== Ant2 (ADP/ATP translocase), Drosophila melanogaster ==

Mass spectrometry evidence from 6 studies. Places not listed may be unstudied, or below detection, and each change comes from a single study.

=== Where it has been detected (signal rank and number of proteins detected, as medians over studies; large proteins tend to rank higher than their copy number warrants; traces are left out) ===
- testis: rank 130 of 5700 (1 study)
- whole body: rank 690 of 4300 (2 studies, 560 to 820)
- female reproductive tract: rank 890 of 1700 (1 study)
- prepupa: rank 2000 of 6900 (1 study)
- larva: rank 2800 of 5000 (1 study)

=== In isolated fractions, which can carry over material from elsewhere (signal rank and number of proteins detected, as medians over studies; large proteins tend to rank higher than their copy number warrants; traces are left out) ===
- Kc167 cells, nucleus: rank 500 of 3600 (1 study)

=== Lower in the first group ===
- Lsp2 knockdown vs control — Drosophila melanogaster prepupae — 3.1× (n=6)